MARS1 (Methionine--tRNA ligase) in Canis lupus [A0A5F4CS83]

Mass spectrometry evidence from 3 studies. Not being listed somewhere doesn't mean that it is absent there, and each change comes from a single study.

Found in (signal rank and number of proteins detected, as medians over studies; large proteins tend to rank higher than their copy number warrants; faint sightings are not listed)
- SI-6 cells (Canis lupus familiaris with Influenza A virus); #470 of 1300 (1 study)
- MDCK cells (Canis lupus familiaris with Influenza A virus); #480 of 1300 (1 study)
- mammary tumor; #890 of 2000 (1 study)
- endothelial colony-forming cells; #2400 of 7200 (1 study)